# MEF2D (Myocyte enhancer factor 2D), Sus scrofa [A0A5G2QZM4]

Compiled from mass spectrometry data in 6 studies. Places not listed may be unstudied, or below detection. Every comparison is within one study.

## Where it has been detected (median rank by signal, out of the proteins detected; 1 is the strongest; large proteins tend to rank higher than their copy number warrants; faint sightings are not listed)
* stomach fundus; #680 of 2400 (1 study)
* distal colon; #1700 of 3200 (1 study)
* ileum; #1700 of 3300 (1 study)
* proximal colon; #2000 of 3500 (1 study)
* longissimus dorsi muscle; #2400 of 5100 (1 study)
* pituitary gland; #3500 of 6400 (1 study)
* right atrium; #3400 of 5200 (1 study)
* pancreas; #4100 of 6000 (1 study)
* pancreatic ductal organoids; #5800 of 8300 (1 study)

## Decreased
* 6 months vs 0 months old, large-body Lijiang pigs, in longissimus dorsi muscle of large-body Lijiang pigs: 2.6-fold (n=3)
* 6 months vs 0 months old, small-body Lijiang pigs, in longissimus dorsi muscle of small-body Lijiang pigs: 2.3-fold (n=3)